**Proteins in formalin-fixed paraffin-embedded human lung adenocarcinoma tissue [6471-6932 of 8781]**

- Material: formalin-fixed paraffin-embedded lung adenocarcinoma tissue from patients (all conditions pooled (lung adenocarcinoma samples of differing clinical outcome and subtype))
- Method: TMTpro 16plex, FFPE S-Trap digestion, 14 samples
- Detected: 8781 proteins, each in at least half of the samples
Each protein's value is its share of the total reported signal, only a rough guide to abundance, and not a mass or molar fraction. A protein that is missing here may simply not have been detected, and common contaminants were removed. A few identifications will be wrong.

Rank,Gene,Protein,Abundance (ppm)
6471,INPP5B,"Type II inositol 1,4,5-trisphosphate 5-phosphatase",7.8
6472,PROSER2,Proline and serine-rich protein 2,7.8
6473,LDLRAP1,Low density lipoprotein receptor adapter protein 1,7.8
6474,AIF1L,Allograft inflammatory factor 1-like,7.8
6475,CCPG1,Cell cycle progression protein 1,7.8
6476,KLHDC4,Kelch domain-containing protein 4,7.8
6477,PHLDA3,Pleckstrin homology-like domain family A member 3,7.8
6478,ST6GALNAC4,"Alpha-N-acetyl-neuraminyl-2,3-beta-galactosyl-1,3-N-acetyl-galactosaminide alpha-2,6-sialyltransferase",7.8
6479,PTPRCAP,Protein tyrosine phosphatase receptor type C-associated protein,7.8
6480,VPS37A,Vacuolar protein sorting-associated protein 37A,7.8
6481,ZFAND5,AN1-type zinc finger protein 5,7.8
6482,PACC1,Proton-activated chloride channel,7.8
6483,NSMCE3,Non-structural maintenance of chromosomes element 3 homolog,7.8
6484,POLDIP3,Polymerase delta-interacting protein 3,7.8
6485,RAP1GAP2,Rap1 GTPase-activating protein 2,7.8
6486,LDB1,LIM domain-binding protein 1,7.7
6487,FBXO6,F-box only protein 6,7.7
6488,BLTP2,Bridge-like lipid transfer protein family member 2,7.7
6489,KLHL26,Kelch-like protein 26,7.7
6490,CEP43,Centrosomal protein 43,7.7
6491,UBE3B,Ubiquitin-protein ligase E3B,7.7
6492,MFSD6,Major facilitator superfamily domain-containing protein 6,7.7
6493,PLCL2,Inactive phospholipase C-like protein 2,7.7
6494,PAN3,PAN2-PAN3 deadenylation complex subunit PAN3,7.7
6495,IGHV2-26,Immunoglobulin heavy variable 2-26,7.7
6496,CGNL1,Cingulin-like protein 1,7.7
6497,KIF4A,Chromosome-associated kinesin KIF4A,7.7
6498,TTPAL,Alpha-tocopherol transfer protein-like,7.7
6499,IGHV1-24,Immunoglobulin heavy variable 1-24,7.7
6500,COQ7,"NADPH-dependent 3-demethoxyubiquinone 3-hydroxylase, mitochondrial",7.7
6501,FANCI,Fanconi anemia group I protein,7.7
6502,SAYSD1,SAYSvFN domain-containing protein 1,7.7
6503,SMDT1,"Essential MCU regulator, mitochondrial",7.7
6504,ARHGEF37,Rho guanine nucleotide exchange factor 37,7.7
6505,SLC4A7,Sodium bicarbonate cotransporter 3,7.7
6506,GCHFR,GTP cyclohydrolase 1 feedback regulatory protein,7.7
6507,RASA4,Ras GTPase-activating protein 4,7.7
6508,TARS3,"Threonine--tRNA ligase 2, cytoplasmic",7.7
6509,LDLR,Low-density lipoprotein receptor,7.7
6510,CAND2,Cullin-associated NEDD8-dissociated protein 2,7.7
6511,STAU1,Double-stranded RNA-binding protein Staufen homolog 1,7.7
6512,ZSWIM8,Zinc finger SWIM domain-containing protein 8,7.6
6513,TANK,TRAF family member-associated NF-kappa-B activator,7.6
6514,POP5,Ribonuclease P/MRP protein subunit POP5,7.6
6515,MOCS2,Molybdopterin synthase catalytic subunit,7.6
6516,SLC35F2,Solute carrier family 35 member F2,7.6
6517,COMTD1,Catechol O-methyltransferase domain-containing protein 1,7.6
6518,SCG5,Neuroendocrine protein 7B2,7.6
6519,AGFG2,Arf-GAP domain and FG repeat-containing protein 2,7.6
6520,SELENOP,Selenoprotein P,7.6
6521,GSE1,Genetic suppressor element 1,7.6
6522,FBXO38,F-box only protein 38,7.6
6523,NOP2,28S rRNA (cytosine(4447)-C(5))-methyltransferase,7.6
6524,CSGALNACT2,Chondroitin sulfate N-acetylgalactosaminyltransferase 2,7.6
6525,CD300A,CMRF35-like molecule 8,7.6
6526,RXRB,Retinoic acid receptor RXR-beta,7.6
6527,FAM234A,Protein FAM234A,7.6
6528,STX17,Syntaxin-17,7.6
6529,TBC1D30,TBC1 domain family member 30,7.6
6530,TMEM62,Transmembrane protein 62,7.6
6531,NDST1,Bifunctional heparan sulfate N-deacetylase/N-sulfotransferase 1,7.6
6532,ST3GAL5,"Lactosylceramide alpha-2,3-sialyltransferase",7.6
6533,CTDNEP1,CTD nuclear envelope phosphatase 1,7.6
6534,ENTPD5,Nucleoside diphosphate phosphatase ENTPD5,7.5
6535,CCDC71L,Coiled-coil domain-containing protein 71L,7.5
6536,COL4A5,Collagen alpha-5(IV) chain,7.5
6537,RAB30,Ras-related protein Rab-30,7.5
6538,UNG,Uracil-DNA glycosylase,7.5
6539,PAPLN,Papilin,7.5
6540,EAPP,E2F-associated phosphoprotein,7.5
6541,NOMO2,BOS complex subunit NOMO2,7.5
6542,PEG10,Retrotransposon-derived protein PEG10,7.5
6543,MFSD1,Lysosomal dipeptide transporter MFSD1,7.5
6544,CBLB,E3 ubiquitin-protein ligase CBL-B,7.5
6545,PF4,Platelet factor 4,7.5
6546,CTDSP1,Carboxy-terminal domain RNA polymerase II polypeptide A small phosphatase 1,7.5
6547,ALG10,"Dol-P-Glc:Glc(2)Man(9)GlcNAc(2)-PP-Dol alpha-1,2-glucosyltransferase",7.5
6548,VGLL4,Transcription cofactor vestigial-like protein 4,7.5
6549,MAP4K3,Mitogen-activated protein kinase kinase kinase kinase 3,7.5
6550,MMP25,Matrix metalloproteinase-25,7.5
6551,SIRT6,NAD-dependent protein deacylase sirtuin-6,7.5
6552,FBLN7,Fibulin-7,7.5
6553,ZCCHC3,Zinc finger CCHC domain-containing protein 3,7.4
6554,ICMT,Protein-S-isoprenylcysteine O-methyltransferase,7.4
6555,FBXO28,F-box only protein 28,7.4
6556,CNTLN,Centlein,7.4
6557,MTO1,"5-taurinomethyluridine-[tRNA] synthase subunit MTO1, mitochondrial",7.4
6558,GAB1,GRB2-associated-binding protein 1,7.4
6559,WWTR1,WW domain-containing transcription regulator protein 1,7.4
6560,SLCO2A1,Solute carrier organic anion transporter family member 2A1,7.4
6561,ITGA6,Integrin alpha-6,7.4
6562,NFIA,Nuclear factor 1 A-type,7.4
6563,BCHE,Cholinesterase,7.4
6564,BCL9L,B-cell CLL/lymphoma 9-like protein,7.4
6565,MPDU1,Mannose-P-dolichol utilization defect 1 protein,7.4
6566,CA9,Carbonic anhydrase 9,7.4
6567,OSTM1,Osteopetrosis-associated transmembrane protein 1,7.4
6568,CCDC97,Coiled-coil domain-containing protein 97,7.4
6569,IGSF3,Immunoglobulin superfamily member 3,7.4
6570,CDYL,Chromodomain Y-like protein,7.3
6571,DYM,Dymeclin,7.3
6572,SURF2,Surfeit locus protein 2,7.3
6573,FKRP,Ribitol 5-phosphate transferase FKRP,7.3
6574,PRDM2,PR domain zinc finger protein 2,7.3
6575,NECTIN1,Nectin-1,7.3
6576,MRPS18C,Small ribosomal subunit protein bS18m,7.3
6577,RASIP1,Ras-interacting protein 1,7.3
6578,STRN3,Striatin-3,7.3
6579,LPIN1,Phosphatidate phosphatase LPIN1,7.3
6580,EXOG,"Nuclease EXOG, mitochondrial",7.3
6581,RBBP7,Histone-binding protein RBBP7,7.3
6582,DLG5,Disks large homolog 5,7.3
6583,PDCL,Phosducin-like protein,7.3
6584,NPTX1,Neuronal pentraxin-1,7.3
6585,ATAT1,Alpha-tubulin N-acetyltransferase 1,7.3
6586,EFR3B,Protein EFR3 homolog B,7.3
6587,MEX3A,RNA-binding protein MEX3A,7.3
6588,MGA,MAX gene-associated protein,7.3
6589,SAAL1,Protein SAAL1,7.3
6590,GTF2H2,General transcription factor IIH subunit 2,7.3
6591,CAMK2B,Calcium/calmodulin-dependent protein kinase type II subunit beta,7.3
6592,AP3B2,AP-3 complex subunit beta-2,7.3
6593,NEK6,Serine/threonine-protein kinase Nek6,7.3
6594,PRPF40B,Pre-mRNA-processing factor 40 homolog B,7.2
6595,CEP192,Centrosomal protein of 192 kDa,7.2
6596,CD33,Myeloid cell surface antigen CD33,7.2
6597,PIKFYVE,1-phosphatidylinositol 3-phosphate 5-kinase,7.2
6598,PPP2CB,Serine/threonine-protein phosphatase 2A catalytic subunit beta isoform,7.2
6599,NCOA7,Nuclear receptor coactivator 7,7.2
6600,GYG2,Glycogenin-2,7.2
6601,PLAT,Tissue-type plasminogen activator,7.2
6602,CD209,CD209 antigen,7.2
6603,RMND5A,E3 ubiquitin-protein transferase RMND5A,7.2
6604,SLC25A29,Mitochondrial basic amino acids transporter,7.2
6605,CEND1,Cell cycle exit and neuronal differentiation protein 1,7.2
6606,KNTC1,Kinetochore-associated protein 1,7.2
6607,SEMA7A,Semaphorin-7A,7.2
6608,PRR12,Proline-rich protein 12,7.2
6609,EEPD1,Endonuclease/exonuclease/phosphatase family domain-containing protein 1,7.2
6610,GULP1,PTB domain-containing engulfment adapter protein 1,7.2
6611,FCN2,Ficolin-2,7.2
6612,EIF2AK3,Eukaryotic translation initiation factor 2-alpha kinase 3,7.2
6613,B4GALT7,"Beta-1,4-galactosyltransferase 7",7.2
6614,EMSY,BRCA2-interacting transcriptional repressor EMSY,7.2
6615,IFT57,Intraflagellar transport protein 57 homolog,7.2
6616,KDM6A,Lysine-specific demethylase 6A,7.1
6617,SMARCAD1,SWI/SNF-related matrix-associated actin-dependent regulator of chromatin subfamily A containing DEAD/H box 1,7.1
6618,CRTC2,CREB-regulated transcription coactivator 2,7.1
6619,VRK3,Serine/threonine-protein kinase VRK3,7.1
6620,RAB39B,Ras-related protein Rab-39B,7.1
6621,GLUD2,"Glutamate dehydrogenase 2, mitochondrial",7.1
6622,TDRD3,Tudor domain-containing protein 3,7.1
6623,CRACDL,CRACD-like protein,7.1
6624,SMC6,Structural maintenance of chromosomes protein 6,7.1
6625,WWP2,NEDD4-like E3 ubiquitin-protein ligase WWP2,7.1
6626,RHBDD1,Rhomboid-related protein 4,7.1
6627,ENDOG,"Endonuclease G, mitochondrial",7.1
6628,RSBN1L,Lysine-specific demethylase RSBN1L,7.1
6629,PKLR,Pyruvate kinase PKLR,7.1
6630,PRMT2,Protein arginine N-methyltransferase 2,7.1
6631,CEBPD,CCAAT/enhancer-binding protein delta,7.1
6632,ABHD5,1-acylglycerol-3-phosphate O-acyltransferase ABHD5,7.1
6633,DNM1L,Dynamin-1-like protein,7.1
6634,DGKZ,Diacylglycerol kinase zeta,7.1
6635,GSTM4,Glutathione S-transferase Mu 4,7
6636,PHLDB2,Pleckstrin homology-like domain family B member 2,7
6637,NRDE2,Nuclear exosome regulator NRDE2,7
6638,TRAF3IP3,TRAF3-interacting JNK-activating modulator,7
6639,ZNF574,Zinc finger protein 574,7
6640,ALOX15,Polyunsaturated fatty acid lipoxygenase ALOX15,7
6641,FOXO3,Forkhead box protein O3,7
6642,ICAM5,Intercellular adhesion molecule 5,7
6643,HVCN1,Voltage-gated hydrogen channel 1,7
6644,TOR3A,Torsin-3A,7
6645,IGLV7-43,Immunoglobulin lambda variable 7-43,6.9
6646,CFP,Properdin,6.9
6647,MYL4,Myosin light chain 4,6.9
6648,PLEKHF1,Pleckstrin homology domain-containing family F member 1,6.9
6649,GEMIN2,Gem-associated protein 2,6.9
6650,PPP3CC,Serine/threonine-protein phosphatase 2B catalytic subunit gamma isoform,6.9
6651,COMMD1,COMM domain-containing protein 1,6.9
6652,DAPK2,Death-associated protein kinase 2,6.9
6653,VCAM1,Vascular cell adhesion protein 1,6.9
6654,PLIN1,Perilipin-1,6.9
6655,MTERF3,"Transcription termination factor 3, mitochondrial",6.9
6656,RILPL1,RILP-like protein 1,6.9
6657,ZNRF2,E3 ubiquitin-protein ligase ZNRF2,6.9
6658,ABHD3,Phospholipase ABHD3,6.9
6659,MXRA7,Matrix-remodeling-associated protein 7,6.9
6660,TAF2,Transcription initiation factor TFIID subunit 2,6.9
6661,COQ6,"Ubiquinone biosynthesis monooxygenase COQ6, mitochondrial",6.9
6662,GALNT10,Polypeptide N-acetylgalactosaminyltransferase 10,6.9
6663,PTAR1,Protein prenyltransferase alpha subunit repeat-containing protein 1,6.9
6664,POLA1,DNA polymerase alpha catalytic subunit,6.9
6665,RANBP10,Ran-binding protein 10,6.8
6666,ZNF618,Zinc finger protein 618,6.8
6667,AGAP1,"Arf-GAP with GTPase, ANK repeat and PH domain-containing protein 1",6.8
6668,TNK1,Non-receptor tyrosine-protein kinase TNK1,6.8
6669,BLNK,B-cell linker protein,6.8
6670,CCND1,G1/S-specific cyclin-D1,6.8
6671,CDC26,Anaphase-promoting complex subunit CDC26,6.8
6672,CHML,Rab proteins geranylgeranyltransferase component A 2,6.8
6673,PLEKHJ1,Pleckstrin homology domain-containing family J member 1,6.8
6674,HLA-DOB,"HLA class II histocompatibility antigen, DO beta chain",6.8
6675,SVIP,Small VCP/p97-interacting protein,6.8
6676,CLEC14A,C-type lectin domain family 14 member A,6.8
6677,FCAR,Immunoglobulin alpha Fc receptor,6.8
6678,OXSM,"3-oxoacyl-[acyl-carrier-protein] synthase, mitochondrial",6.8
6679,ATRAID,All-trans retinoic acid-induced differentiation factor,6.8
6680,NFATC2IP,NFATC2-interacting protein,6.8
6681,CLK2,Dual specificity protein kinase CLK2,6.8
6682,MAGED4,Melanoma-associated antigen D4,6.8
6683,PCOLCE2,Procollagen C-endopeptidase enhancer 2,6.7
6684,TNFAIP8L2,Tumor necrosis factor alpha-induced protein 8-like protein 2,6.7
6685,GRAP2,GRB2-related adapter protein 2,6.7
6686,CPZ,Carboxypeptidase Z,6.7
6687,RNPC3,RNA-binding region-containing protein 3,6.7
6688,IFT172,Intraflagellar transport protein 172 homolog,6.7
6689,SLC9A6,Sodium/hydrogen exchanger 6,6.7
6690,NEGR1,Neuronal growth regulator 1,6.7
6691,PHYHIP,Phytanoyl-CoA hydroxylase-interacting protein,6.7
6692,FUT11,GDP-fucose protein O-fucosyltransferase 4,6.7
6693,PLD4,5'-3' exonuclease PLD4,6.7
6694,WDR73,Integrator complex assembly factor WDR73,6.7
6695,BCL3,B-cell lymphoma 3 protein,6.7
6696,PTN,Pleiotrophin,6.7
6697,MASP1,Mannan-binding lectin serine protease 1,6.7
6698,ARMC9,LisH domain-containing protein ARMC9,6.7
6699,GSPT2,Eukaryotic peptide chain release factor GTP-binding subunit ERF3B,6.7
6700,POLE,DNA polymerase epsilon catalytic subunit A,6.7
6701,S100A1,Protein S100-A1,6.7
6702,EP300,Histone acetyltransferase p300,6.7
6703,UBE2J2,Ubiquitin-conjugating enzyme E2 J2,6.6
6704,CA12,Carbonic anhydrase 12,6.6
6705,SDS,L-serine dehydratase/L-threonine deaminase,6.6
6706,ANKIB1,Ankyrin repeat and IBR domain-containing protein 1,6.6
6707,RAB42,Ras-related protein Rab-42,6.6
6708,TUBGCP4,Gamma-tubulin complex component 4,6.6
6709,MPP2,MAGUK p55 subfamily member 2,6.6
6710,CROT,Peroxisomal carnitine O-octanoyltransferase,6.6
6711,CHAD,Chondroadherin,6.6
6712,ATAD2B,ATPase family AAA domain-containing protein 2B,6.6
6713,XYLT2,Xylosyltransferase 2,6.6
6714,KLHL11,Kelch-like protein 11,6.6
6715,CLASRP,CLK4-associating serine/arginine rich protein,6.6
6716,AP4S1,AP-4 complex subunit sigma-1,6.5
6717,NAALADL2,Inactive N-acetylated-alpha-linked acidic dipeptidase-like protein 2,6.5
6718,PDCD6,Programmed cell death protein 6,6.5
6719,DAAM2,Disheveled-associated activator of morphogenesis 2,6.5
6720,DHRSX,Polyprenol dehydrogenase,6.5
6721,COX19,Cytochrome c oxidase assembly protein COX19,6.5
6722,TFEB,Transcription factor EB,6.5
6723,GINS4,DNA replication complex GINS protein SLD5,6.5
6724,KBTBD2,Kelch repeat and BTB domain-containing protein 2,6.5
6725,CD82,CD82 antigen,6.5
6726,RBM4B,RNA-binding protein 4B,6.5
6727,DAAM1,Disheveled-associated activator of morphogenesis 1,6.5
6728,TEFM,"Transcription elongation factor, mitochondrial",6.5
6729,PHF23,PHD finger protein 23,6.5
6730,TTF2,Transcription termination factor 2,6.5
6731,DDHD1,Phospholipase DDHD1,6.5
6732,ZNF330,Zinc finger protein 330,6.5
6733,FAM8A1,Protein FAM8A1,6.5
6734,ZFP36L1,mRNA decay activator protein ZFP36L1,6.5
6735,SDHAF3,"Succinate dehydrogenase assembly factor 3, mitochondrial",6.5
6736,ZBTB8OS,Protein archease,6.5
6737,CTNNA2,Catenin alpha-2,6.5
6738,DHX40,Probable ATP-dependent RNA helicase DHX40,6.5
6739,SIPA1L2,Signal-induced proliferation-associated 1-like protein 2,6.5
6740,LOX,Protein-lysine 6-oxidase,6.5
6741,FHIP1A,FHF complex subunit HOOK-interacting protein 1A,6.5
6742,C1orf122,Uncharacterized protein C1orf122,6.4
6743,SCD5,Stearoyl-CoA desaturase 5,6.4
6744,SNAP47,Synaptosomal-associated protein 47,6.4
6745,LAMTOR5,Ragulator complex protein LAMTOR5,6.4
6746,GPRIN3,G protein-regulated inducer of neurite outgrowth 3,6.4
6747,RLIG1,RNA ligase 1,6.4
6748,JPH1,Junctophilin-1,6.4
6749,UGT8,2-hydroxyacylsphingosine 1-beta-galactosyltransferase,6.4
6750,PHYH,"Phytanoyl-CoA dioxygenase, peroxisomal",6.4
6751,PXDC1,PX domain-containing protein 1,6.4
6752,YIPF1,Protein YIPF1,6.4
6753,NOLC1,Nucleolar and coiled-body phosphoprotein 1,6.4
6754,SH3YL1,SH3 domain-containing YSC84-like protein 1,6.4
6755,COPZ2,Coatomer subunit zeta-2,6.4
6756,FUBP1,Far upstream element-binding protein 1,6.4
6757,GNA15,Guanine nucleotide-binding protein subunit alpha-15,6.4
6758,RPL26L1,Ribosomal protein uL24-like,6.4
6759,LRCH1,Leucine-rich repeat and calponin homology domain-containing protein 1,6.4
6760,TOE1,Target of EGR1 protein 1,6.4
6761,TRIT1,tRNA dimethylallyltransferase,6.4
6762,CMIP,C-Maf-inducing protein,6.4
6763,SULT1C2,Sulfotransferase 1C2,6.4
6764,MMP11,Stromelysin-3,6.4
6765,NACA4P,Putative nascent polypeptide-associated complex subunit alpha-like protein,6.4
6766,SSBP3,Single-stranded DNA-binding protein 3,6.4
6767,CDK17,Cyclin-dependent kinase 17,6.4
6768,TSC22D1,TSC22 domain family protein 1,6.4
6769,CDK14,Cyclin-dependent kinase 14,6.4
6770,LPCAT4,Lysophospholipid acyltransferase LPCAT4,6.4
6771,PROCR,Endothelial protein C receptor,6.4
6772,CHMP4C,Charged multivesicular body protein 4c,6.3
6773,ABHD6,Monoacylglycerol lipase ABHD6,6.3
6774,SLC34A2,Sodium-dependent phosphate transport protein 2B,6.3
6775,EPHA2,Ephrin type-A receptor 2,6.3
6776,AMN1,Protein AMN1 homolog,6.3
6777,TTC33,Tetratricopeptide repeat protein 33,6.3
6778,UNC119,Protein unc-119 homolog A,6.3
6779,MMP15,Matrix metalloproteinase-15,6.3
6780,PLLP,Plasmolipin,6.3
6781,AHDC1,Transcription factor Gibbin,6.3
6782,PALMD,Palmdelphin,6.3
6783,RAB3IL1,Guanine nucleotide exchange factor for Rab-3A,6.3
6784,TASOR2,Protein TASOR 2,6.3
6785,CLSTN3,Calsyntenin-3,6.3
6786,ZNHIT2,Zinc finger HIT domain-containing protein 2,6.3
6787,FBXW5,F-box/WD repeat-containing protein 5,6.3
6788,DENND1A,DENN domain-containing protein 1A,6.3
6789,TMEM104,Transmembrane protein 104,6.3
6790,SYNM,Synemin,6.3
6791,IP6K1,Inositol hexakisphosphate kinase 1,6.3
6792,UBP1,Upstream-binding protein 1,6.3
6793,ERRFI1,ERBB receptor feedback inhibitor 1,6.2
6794,GPS2,G protein pathway suppressor 2,6.2
6795,SLC12A6,Solute carrier family 12 member 6,6.2
6796,CDH17,Cadherin-17,6.2
6797,GATC,"Glutamyl-tRNA(Gln) amidotransferase subunit C, mitochondrial",6.2
6798,NCAPG2,Condensin-2 complex subunit G2,6.2
6799,PPP4R3B,Serine/threonine-protein phosphatase 4 regulatory subunit 3B,6.2
6800,NAGPA,N-acetylglucosamine-1-phosphodiester alpha-N-acetylglucosaminidase,6.2
6801,SYTL2,Synaptotagmin-like protein 2,6.2
6802,HLA-DQA2,"HLA class II histocompatibility antigen, DQ alpha 2 chain",6.2
6803,KIF5A,Kinesin heavy chain isoform 5A,6.2
6804,NCALD,Neurocalcin-delta,6.2
6805,ADCK1,AarF domain-containing protein kinase 1,6.2
6806,AMER2,APC membrane recruitment protein 2,6.2
6807,TADA1,Transcriptional adapter 1,6.2
6808,BRF1,Transcription factor IIIB 90 kDa subunit,6.2
6809,PLXDC1,Plexin domain-containing protein 1,6.2
6810,SHROOM2,Protein Shroom2,6.2
6811,BRD1,Bromodomain-containing protein 1,6.2
6812,EYA3,Protein phosphatase EYA3,6.2
6813,MED29,Mediator of RNA polymerase II transcription subunit 29,6.2
6814,SGCE,Epsilon-sarcoglycan,6.2
6815,RNASE6,Ribonuclease K6,6.1
6816,FMR1,Fragile X messenger ribonucleoprotein 1,6.1
6817,STC1,Stanniocalcin-1,6.1
6818,ALG3,"Dol-P-Man:Man(5)GlcNAc(2)-PP-Dol alpha-1,3-mannosyltransferase",6.1
6819,IGHV3-13,Immunoglobulin heavy variable 3-13,6.1
6820,LZTS3,Leucine zipper putative tumor suppressor 3,6.1
6821,SOX21,Transcription factor SOX-21,6.1
6822,SLC7A1,High affinity cationic amino acid transporter 1,6.1
6823,MTFMT,"Methionyl-tRNA formyltransferase, mitochondrial",6.1
6824,TOMM7,Mitochondrial import receptor subunit TOM7 homolog,6.1
6825,ATG13,Autophagy-related protein 13,6.1
6826,IL1RN,Interleukin-1 receptor antagonist protein,6.1
6827,SMARCAL1,SWI/SNF-related matrix-associated actin-dependent regulator of chromatin subfamily A-like protein 1,6.1
6828,TMEM237,Transmembrane protein 237,6.1
6829,IDO1,"Indoleamine 2,3-dioxygenase 1",6.1
6830,C2orf68,UPF0561 protein C2orf68,6.1
6831,WDR89,WD repeat-containing protein 89,6.1
6832,AGTRAP,Type-1 angiotensin II receptor-associated protein,6.1
6833,NEMP1,Nuclear envelope integral membrane protein 1,6.1
6834,TBC1D22B,TBC1 domain family member 22B,6.1
6835,NME4,"Nucleoside diphosphate kinase, mitochondrial",6.1
6836,MAP3K20,Mitogen-activated protein kinase kinase kinase 20,6.1
6837,C3orf33,Protein C3orf33,6.1
6838,GOLGA7,Golgin subfamily A member 7,6.1
6839,PIP5K1C,Phosphatidylinositol 4-phosphate 5-kinase type-1 gamma,6.1
6840,CRIPT,Cysteine-rich PDZ-binding protein,6.1
6841,BCLAF1,Bcl-2-associated transcription factor 1,6.1
6842,TAB2,TGF-beta-activated kinase 1 and MAP3K7-binding protein 2,6.1
6843,PTRH1,Peptidyl-tRNA hydrolase,6.1
6844,CBFB,Core-binding factor subunit beta,6
6845,SERPINA7,Thyroxine-binding globulin,6
6846,IFT56,Intraflagellar transport protein 56,6
6847,MAK16,Protein MAK16 homolog,6
6848,MISP3,Uncharacterized protein MISP3,6
6849,NR2F6,Nuclear receptor subfamily 2 group F member 6,6
6850,MAST4,Microtubule-associated serine/threonine-protein kinase 4,6
6851,MAP4K2,Mitogen-activated protein kinase kinase kinase kinase 2,6
6852,KDM8,Bifunctional peptidase and arginyl-hydroxylase JMJD5,6
6853,PDLIM7,PDZ and LIM domain protein 7,6
6854,MAGEA10,Melanoma-associated antigen 10,6
6855,PLK1,Serine/threonine-protein kinase PLK1,6
6856,FLT1,Vascular endothelial growth factor receptor 1,6
6857,CDH5,Cadherin-5,6
6858,LGI2,Leucine-rich repeat LGI family member 2,6
6859,LPA,Apolipoprotein(a),6
6860,BBS9,Protein PTHB1,6
6861,EVI5L,EVI5-like protein,6
6862,CYP7B1,Cytochrome P450 7B1,6
6863,INPP5A,Inositol polyphosphate-5-phosphatase A,6
6864,DBNL,Drebrin-like protein,6
6865,MED13,Mediator of RNA polymerase II transcription subunit 13,6
6866,IRAK3,Interleukin-1 receptor-associated kinase 3,6
6867,HM13,Signal peptide peptidase,6
6868,NOL4L,Nucleolar protein 4-like,6
6869,ZYG11B,Protein zyg-11 homolog B,6
6870,LYRM1,LYR motif-containing protein 1,5.9
6871,RAB17,Ras-related protein Rab-17,5.9
6872,TRIM14,Tripartite motif-containing protein 14,5.9
6873,DUSP11,RNA/RNP complex-1-interacting phosphatase,5.9
6874,C1QTNF5,Complement C1q tumor necrosis factor-related protein 5,5.9
6875,ADAT1,tRNA-specific adenosine deaminase 1,5.9
6876,SAP30L,Histone deacetylase complex subunit SAP30L,5.9
6877,GTPBP8,GTP-binding protein 8,5.9
6878,DAPK1,Death-associated protein kinase 1,5.9
6879,YIF1A,Protein YIF1A,5.9
6880,VPS37C,Vacuolar protein sorting-associated protein 37C,5.9
6881,ZNF768,Zinc finger protein 768,5.9
6882,IRF2BP2,Interferon regulatory factor 2-binding protein 2,5.9
6883,JMY,Junction-mediating and -regulatory protein,5.9
6884,FAM20A,Pseudokinase FAM20A,5.9
6885,MID1,E3 ubiquitin-protein ligase Midline-1,5.9
6886,BBS5,BBSome complex member BBS5,5.9
6887,POF1B,Protein POF1B,5.9
6888,RAD9A,Cell cycle checkpoint control protein RAD9A,5.9
6889,ATP13A2,Polyamine-transporting ATPase 13A2,5.9
6890,GMEB1,Glucocorticoid modulatory element-binding protein 1,5.9
6891,SPATA13,Spermatogenesis-associated protein 13,5.9
6892,CCDC88B,Coiled-coil domain-containing protein 88B,5.9
6893,TMCO4,Transmembrane and coiled-coil domain-containing protein 4,5.9
6894,TUT4,Terminal uridylyltransferase 4,5.9
6895,MAPRE3,Microtubule-associated protein RP/EB family member 3,5.9
6896,NMT2,Glycylpeptide N-tetradecanoyltransferase 2,5.8
6897,SMOC1,SPARC-related modular calcium-binding protein 1,5.8
6898,COX18,"Cytochrome c oxidase assembly protein COX18, mitochondrial",5.8
6899,ACSL6,Long-chain-fatty-acid--CoA ligase 6,5.8
6900,DTNB,Dystrobrevin beta,5.8
6901,IGHMBP2,DNA-binding protein SMUBP-2,5.8
6902,CNKSR1,Connector enhancer of kinase suppressor of ras 1,5.8
6903,SSNA1,Microtubule nucleation factor SSNA1,5.8
6904,CHCHD7,Coiled-coil-helix-coiled-coil-helix domain-containing protein 7,5.8
6905,SGF29,SAGA-associated factor 29,5.8
6906,MTFR1,Mitochondrial fission regulator 1,5.8
6907,NMES1,Normal mucosa of esophagus-specific gene 1 protein,5.8
6908,MIEN1,Migration and invasion enhancer 1,5.8
6909,HSD11B1,11-beta-hydroxysteroid dehydrogenase 1,5.8
6910,PRKAA2,5'-AMP-activated protein kinase catalytic subunit alpha-2,5.8
6911,PHC3,Polyhomeotic-like protein 3,5.8
6912,RNF170,E3 ubiquitin-protein ligase RNF170,5.8
6913,GFM1,"Elongation factor G, mitochondrial",5.8
6914,MS4A1,B-lymphocyte antigen CD20,5.8
6915,TRIP12,E3 ubiquitin-protein ligase TRIP12,5.8
6916,ADAP2,Arf-GAP with dual PH domain-containing protein 2,5.8
6917,AMBRA1,Activating molecule in BECN1-regulated autophagy protein 1,5.8
6918,GAS6,Growth arrest-specific protein 6,5.8
6919,SLC22A23,Solute carrier family 22 member 23,5.8
6920,TPCN1,Two pore channel protein 1,5.8
6921,SCARF1,Scavenger receptor class F member 1,5.8
6922,BICDL2,BICD family-like cargo adapter 2,5.7
6923,GON4L,GON-4-like protein,5.7
6924,SAP30,Histone deacetylase complex subunit SAP30,5.7
6925,PPM1L,Protein phosphatase 1L,5.7
6926,SH3GLB2,Endophilin-B2,5.7
6927,VMA21,Vacuolar ATPase assembly integral membrane protein VMA21,5.7
6928,CYTH4,Cytohesin-4,5.7
6929,PTPN13,Tyrosine-protein phosphatase non-receptor type 13,5.7
6930,UBXN2B,UBX domain-containing protein 2B,5.7
6931,GET1,Guided entry of tail-anchored proteins factor 1,5.7
6932,FBXO45,F-box/SPRY domain-containing protein 1,5.7